## Stress-response A/B barrel domain-containing protein At5g22580 (At5g22580), Arabidopsis thaliana

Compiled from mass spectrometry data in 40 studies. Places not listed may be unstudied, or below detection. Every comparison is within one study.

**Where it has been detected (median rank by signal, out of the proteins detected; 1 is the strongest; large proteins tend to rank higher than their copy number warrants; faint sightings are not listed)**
rosette — #750 of 3800 (3 studies, 600 to 890)
seed — #1300 of 7800 (1 study)
whole plant — #1100 of 4600 (5 studies, 660 to 3100)
leaf — #930 of 2700 (12 studies, middle half 770 to 1000)
seedling — #1600 of 5000 (12 studies, middle half 1200 to 2200)
shoot — #2200 of 5200 (4 studies, 1300 to 3300)
leaf epidermis — #2000 of 3700 (1 study)
leaf epidermis (Arabidopsis thaliana with Fusarium graminearum) — #2000 of 3600 (1 study)

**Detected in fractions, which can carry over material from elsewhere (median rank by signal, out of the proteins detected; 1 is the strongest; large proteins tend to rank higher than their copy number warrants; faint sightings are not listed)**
seed, monosomes — #870 of 6300 (1 study)
chloroplasts — #930 of 3700 (1 study)
seed, polysomes — #1900 of 6400 (1 study)

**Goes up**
seeds of Arabidopsis thaliana accession Cvi-0 vs seeds of Arabidopsis thaliana accession Col-0 | Cvi-0 vs Col-0, imbibed seeds, monosomal fraction | 2.8-fold (n=3)
seeds of Arabidopsis thaliana accession Cvi-0 vs seeds of Arabidopsis thaliana accession Col-0 | Cvi-0 vs Col-0, imbibed seeds, polysomal fraction | 4.2-fold (n=3)

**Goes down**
leaves of mature rosette of Arabidopsis thaliana | ciaf1-1 mutant vs wild type Col-0 | 1.5-fold (n=2)
seeds of Arabidopsis thaliana accession Col-0 | imbibed (48 h) vs after-ripened seeds, monosomal fraction | 4.1-fold (n=3)
whole seedlings of Arabidopsis thaliana Col-0 grown 3 days in the dark | 48 h white light vs 0 h (etiolated) | 1.6-fold (n=3)
whole seedlings of Arabidopsis thaliana Col-0 grown 3 days in the dark | 72 h white light vs 0 h (etiolated) | 2-fold (n=3)
seedlings of Arabidopsis thaliana Col-0 | 150 mM NaCl for 2 days vs untreated, in Col-0 | 1.6-fold (n=3)
8-day-old dark-grown seedlings of Arabidopsis thaliana | lon1-1 mutant vs wild type Col-0 | 1.6-fold (n=3)

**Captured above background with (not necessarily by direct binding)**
anti-GFP pull-downs from three-week-old Arabidopsis thaliana plants | SWP73A-YFP pull-down vs YFP-only control | 10-fold (n=6)
anti-GFP pull-downs from three-week-old Arabidopsis thaliana plants | SWP73B-YFP pull-down vs YFP-only control | 4.8-fold (n=6)